## Positive-mode metabolite changes in human BT-474 breast cancer cells after 500 nM GSK2194069

BT-474 human breast cancer cells were treated for 24 h with 500 nM GSK2194069 or with DMSO vehicle, and their intracellular metabolites were measured by positive-mode HILIC mass spectrometry. GSK2194069 inhibits fatty acid synthase (FASN), the enzyme that uses acetyl-CoA and malonyl-CoA to make palmitate.

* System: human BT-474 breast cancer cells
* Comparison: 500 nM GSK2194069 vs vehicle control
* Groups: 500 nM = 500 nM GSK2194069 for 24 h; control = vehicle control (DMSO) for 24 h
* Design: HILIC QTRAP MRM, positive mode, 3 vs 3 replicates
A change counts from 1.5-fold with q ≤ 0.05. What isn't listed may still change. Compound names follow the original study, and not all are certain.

Of 36 compounds tested, 2 were higher and 2 lower in “500 nM” than in “control”.

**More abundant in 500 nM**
* Malonyl-CoA	26-fold, q=9e-08
* Acetyl-CoA	1.7-fold, q=0.0003

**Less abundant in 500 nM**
* Myristoyl-CoA	6.2-fold, q=0.0005
* Nicotinamide	1.5-fold, q=0.008

Both FASN substrates, malonyl-CoA and acetyl-CoA, rise, while myristoyl-CoA drops. Nicotinamide is slightly lower.